kynU (Kynureninase) in Pseudomonas aeruginosa

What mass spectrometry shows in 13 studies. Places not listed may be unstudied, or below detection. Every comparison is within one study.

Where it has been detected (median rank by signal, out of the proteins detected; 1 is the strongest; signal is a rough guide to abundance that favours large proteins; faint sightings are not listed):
• pellicle biofilm	no. 130 of 1800 (1 study)
• cultured cells	no. 780 of 3000 (11 studies, middle half 630 to 1200)
• cultured cells (Pseudomonas aeruginosa with Pseudomonas phage phiKZ)	no. 930 of 3000 (2 studies, 720 to 1100)
• cultured cells (Pseudomonas aeruginosa with Pseudomonas phage WCHPA-P1)	no. 1800 of 3400 (1 study)
• intracellular in epithelial cells (Pseudomonas aeruginosa with Homo sapiens)	no. 2900 of 4200 (1 study)

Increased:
• Pseudomonas aeruginosa UCBPP-PA14 cells in MOPS minimal medium | nutrient-replete growth vs 48 h nitrogen starvation | 1.9× (n=4)

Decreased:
• Pseudomonas aeruginosa clinical isolate LESB58 grown in cation-adjusted Mueller-Hinton broth | hydrogen peroxide (2 h) vs untreated 2 h control | 1.6× (n=4)